**RRM domain-containing protein (M0QYT0) in Homo sapiens**

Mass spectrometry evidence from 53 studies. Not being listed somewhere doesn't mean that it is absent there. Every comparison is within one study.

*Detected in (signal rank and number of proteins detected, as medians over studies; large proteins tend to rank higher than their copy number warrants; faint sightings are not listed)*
  SEM cells [#530 of 8100 (1 study)]
  HEK293T cells (Homo sapiens with Severe acute respiratory syndrome coronavirus 2) [#540 of 5200 (1 study)]
  KCNR cells [#720 of 8700 (1 study)]
  intestinal epithelial cell monolayers [#570 of 5500 (1 study)]
  Mast97 cells [#720 of 8700 (1 study)]
  MAST109 cells [#720 of 8700 (1 study)]
  enteroids [#640 of 6300 (1 study)]
  MD55A3 cells [#1200 of 7700 (1 study)]
  BEAS-2B cells [#450 of 970 (1 study)]
  786-O cells [#590 of 1600 (1 study)]
  UPMM3 cells [#1000 of 3200 (1 study)]
  keratinocytes [#1100 of 3700 (2 studies, 810 to 1400)]
  UPMM2 cells [#1000 of 3000 (1 study)]
  H1688 cells [#930 of 2200 (1 study)]
  metastatic tumor [#930 of 2100 (1 study)]
  MelJuso cells [#1200 of 3400 (1 study)]
  induced regulatory T cells [#1200 of 3500 (1 study)]
  A375R cells [#1600 of 5600 (1 study)]
  JSQ-3 cells [#1300 of 3300 (1 study)]
  UPMD2 cells [#1200 of 3200 (1 study)]
  Caki-1 cells [#800 of 1200 (1 study)]
  ovarian tumor [#2000 of 7300 (1 study)]
  H1792 cells [#1300 of 2900 (1 study)]
  H9 embryonic stem cells [#1700 of 4600 (1 study)]
  92-1 cells [#1400 of 2900 (1 study)]
  HaCaT cells [#1500 of 3000 (2 studies, 1000 to 1900)]
  dorsolateral prefrontal cortex [#1400 of 2800 (1 study)]
  activated CD4+ T cells [#1600 of 3400 (1 study)]
  mesenchymal stem cells [#1400 of 2700 (1 study)]
  low-density neutrophils [#1600 of 3200 (1 study)]
  Huh7 cells (Homo sapiens with Severe acute respiratory syndrome coronavirus 2) [#1800 of 4200 (1 study)]
  N/TERT keratinocytes [#1900 of 4700 (1 study)]
  HK-2 cells (Homo sapiens with Severe acute respiratory syndrome coronavirus 2) [#1900 of 4300 (1 study)]
  AC16 cells (Homo sapiens with Severe acute respiratory syndrome coronavirus 2) [#1900 of 4400 (1 study)]
  SCC61 cells [#1700 of 3300 (1 study)]
  OE33 cells [#2400 of 5500 (1 study)]
  monocytes [#2000 of 3900 (1 study)]
  MM.1S cells [#2500 of 6000 (2 studies, 2200 to 2900)]
  SQ20B cells [#1900 of 3200 (1 study)]
  MDA-MB-415 cells [#2200 of 4000 (1 study)]
  embryonic stem cells [#2900 of 7200 (3 studies, 2500 to 3900)]
  2102Ep cells [#2100 of 3200 (1 study)]
  synovial fibroblasts [#2900 of 6000 (1 study)]
  HCT116 cells [#3000 of 6000 (7 studies, 1400 to 5100)]
  BT-20 cells [#2500 of 4000 (1 study)]
  KGN cells [#2600 of 4100 (1 study)]
  SK-N-BE(2) cells (Homo sapiens with Human alphaherpesvirus 3) [#3100 of 5600 (1 study)]
  HCC1937 cells [#2700 of 4100 (1 study)]
  IMR-90 cells [#3800 of 8100 (1 study)]
  bone marrow mesenchymal stromal cells [#3200 of 5800 (1 study)]
  JeKo-1 cells [#3200 of 5500 (1 study)]
  SK-N-BE(2) cells [#3300 of 5600 (1 study)]
  RKO cells [#3800 of 7000 (1 study)]
  foreskin fibroblasts [#3300 of 5100 (2 studies, 1700 to 4900)]
  embryoid bodies [#4000 of 7200 (1 study)]
  OCI-Ly1 cells [#4200 of 7900 (1 study)]

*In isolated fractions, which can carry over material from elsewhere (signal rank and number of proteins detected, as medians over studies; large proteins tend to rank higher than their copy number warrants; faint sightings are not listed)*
  kidney organoids, extracellular matrix [#320 of 3500 (1 study)]
  kidney organoids, cellular fraction [#380 of 4100 (1 study)]

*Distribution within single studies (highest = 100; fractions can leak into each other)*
  HT-29 cells 100, induced pluripotent stem cells 56, RKO cells 31

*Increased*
  day 5 vs day 0 of doxycycline-induced NGN3 differentiation — human NGN3-inducible iPSC-derived neurons (NGN3m line) differentiated in culture — 2.2-fold (n=3)
  PMA vs untreated, in SNORD127-inactivated cells — human K562 cells with SNORD127 gene inactivated — 4.1-fold (n=3)
  PMA vs untreated, in SNORD98-inactivated cells — human K562 cells with SNORD98 gene inactivated — 2.4-fold (n=4)
  PMA vs untreated, in SNORD91A-inactivated cells — human K562 cells with SNORD91A gene inactivated — 2.2-fold (n=4)

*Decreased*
  CTL019 CAR-T cells (3 days) vs no CAR-T cells, non-targeting control — human JeKo-1 mantle cell lymphoma cells with CRISPR activation — 2.8-fold (n=3)
  lapatinib plus human serum vs lapatinib alone — human SK-BR-3 breast cancer cells — 2-fold (n=2)

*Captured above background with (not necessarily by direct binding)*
  ER-tag anti-HA IP vs control-tag IP — human HEK293T cells expressing EMC3-mScarlet epitope-tag constructs — quantified only in ER IP (n=3)

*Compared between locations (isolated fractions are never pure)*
  foreskin fibroblasts vs H9 embryonic stem cells — Homo sapiens — 1.6-fold lower (n=3)
  HT-29 cells vs iPSCs — Homo sapiens — 1.7-fold higher (n=3)
  RKO cells vs iPSCs — Homo sapiens — 1.8-fold lower (n=3)